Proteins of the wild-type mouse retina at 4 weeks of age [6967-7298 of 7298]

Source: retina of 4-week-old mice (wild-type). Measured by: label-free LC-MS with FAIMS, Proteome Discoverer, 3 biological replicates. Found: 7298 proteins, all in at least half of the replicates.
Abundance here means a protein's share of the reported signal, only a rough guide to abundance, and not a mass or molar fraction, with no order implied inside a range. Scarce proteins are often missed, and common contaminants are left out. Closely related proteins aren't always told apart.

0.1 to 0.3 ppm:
• Abtb2
• Amigo1
• Cacna1b
• Camta2
• Chmp4b
• Cmtr2
• Dcun1d3
• Dgka
• Galnt11
• Ift70a1
• Katnal2
• Mad2l1bp
• Map3k20
• Map3k9
• Mbd3
• Mov10
• Mrtfa
• Naa16
• Naalad2
• Neto2
• Nid2
• Obi1
• Prkab2
• Ptpn6
• Rc3h1
• Rybp
• Slc26a11
• Stk17b
• Tob2
• Unc5a
• Zfp92
• Zfpm1
• Zhx1

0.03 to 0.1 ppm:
• Abhd17c
• Acot6
• Adam15
• Adnp2
• Afap1l2
• Agmo
• Aldh3a1
• Ankrd24
• Ankzf1
• Apex2
• Apob
• Arhgap27
• Arhgef19
• Arhgef28
• Arnt2
• Asic1
• Atrip
• Bak1
• Bcl2l2
• Bcl9
• Bicral
• C1qc
• Cacnb1
• Cadps2
• Ccdc124
• Ccp110
• Cdk2ap2
• Cdv3
• Cep250
• Chd1
• Chek1
• Chpf
• Clvs2
• Cnpy3
• Cntn2
• Coq9
• Cpne2
• Csmd3
• Ctnna3
• Custos
• Daxx
• Dcdc2
• Ddx10
• Dhx33
• Diablo
• Dipk1b
• Dlgap2
• Dmac2
• Dnajc14
• Doc2a
• Dok7
• Eeig2
• Enpp1
• Eomes
• Epha7
• Ephb4
• Ephb6
• Erbb4
• Erich5
• Ern1
• Etv3
• Fam110a
• Fam135b
• Fam76b
• Fastkd5
• Fbxl19
• Fbxl2
• Fbxo11
• Fdxacb1
• Fggy
• Fitm2
• Foxp1
• Fsbp
• Fzr1
• Gabrr2
• Galnt16
• Gca
• Gga2
• Gkap1
• Glyr1
• Gmcl1
• Gpbp1
• Gpc4
• Gsdmd
• Gtpbp10
• H2ax
• Haus5
• Hectd2
• Hirip3
• Homez
• Hps3
• Hr
• Ifitm3
• Igfbp7
• Il33
• Ing1
• Ing2
• Ipcef1
• Kat7
• Kcna3
• Kcnc4
• Kcnd1
• Kdm4c
• Kif1c
• Kif7
• Klhdc8a
• Klhl3
• Ksr2
• L3mbtl2
• Lipt1
• Lpin3
• Lpl
• Lrfn4
• Lrpap1
• Lrrc14
• Lrrn1
• Lrtm1
• Ltbp3
• Mab21l2
• Malt1
• Maml1
• Map3k12
• Mapk11
• Mbtps2
• Mcoln1
• Mcub
• Mcur1
• Mdc1
• Mid2
• Mier1
• Mindy4
• Mrpl46
• Mrpl49
• Mrps18a
• Napepld
• Nckap1l
• Neu3
• Nrp2
• Nsd2
• Ntng2
• Nubp1
• Nucb2
• Nynrin
• Orc2
• Paat
• Paqr7
• Pard3b
• Pard6g
• Patj
• Pcdhb14
• Pcgf5
• Pcyt1b
• Pde3b
• Pdlim4
• Pecam1
• Peli1
• Per3
• Pglyrp2
• Phactr4
• Pign
• Pms2
• Pogk
• Ppard
• Prdm1
• Prdm15
• Prkag2
• Prkch
• Prkg2
• Ptpn14
• Pxmp4
• Rab11fip1
• Rccd1
• Resf1
• Rhoj
• Riok1
• Rnasel
• Rnf112
• Rnft2
• Rspry1
• Runx1t1
• Rwdd2a
• Samd9l
• Scn4a
• Sema6b
• Sesn2
• Setd5
• Sh2d3c
• Sh3rf1
• Shisa7
• Smc2
• Smox
• Sox5
• Spire2
• Spta1
• Srr
• St3gal5
• Stk32b
• Stox2
• Stxbp4
• Sumf2
• Taf1c
• Tbc1d14
• Tbc1d30
• Tbc1d7
• Tcf12
• Tcf4
• Tgfb3
• Tmem132e
• Tmem39b
• Trim23
• Trpc3
• Trpm7
• Ttf1
• Ulk2
• Vamp3
• Wnk4
• Ydjc
• Zbtb22
• Zbtb45
• Zc3h13
• Zeb2
• Zfp60
• Znf410
• Znf436
• Znf551
• Znf628
• Znf653
• Znf746
• Znf879
• Zranb3
• Zscan21
• Zswim1

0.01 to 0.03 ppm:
• Adcy4
• Angel1
• Aplf
• Bmx
• Cbfa2t2
• Cdyl
• Chgb
• Cilk1
• Cux2
• Cytip
• Daam2
• Dennd6b
• Evc
• Fstl5
• Gas6
• Hk3
• Jag1
• Kat2a
• Kcnh7
• Kcnk3
• Klhl13
• Mast4
• Med12l
• Ndst3
• Npr1
• Nr4a1
• Parp14
• Pdzrn3
• Pom121
• Prelp
• Prkcg
• Pros1
• Ptgis
• Ptk2b
• Rab39a
• Rbak
• Rfx2
• Rnf111
• Rnf141
• Samd4a
• Slc17a6
• Slitrk5
• Sytl5
• Timeless
• Tnks2
• Tox
• Tpst2
• Trim47
• Uimc1
• Usp53
• Uty
• Wdhd1
• Xdh
• Zbed6
• Zbtb20
• Zfp1
• Zfpm2
• Znf271
• Znf394
• Znf513

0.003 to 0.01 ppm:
• Abcb1b
• Akna
• Brcc3dc
• Fam20c
• Ikzf4
• Tns2

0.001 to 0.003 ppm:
• Iigp1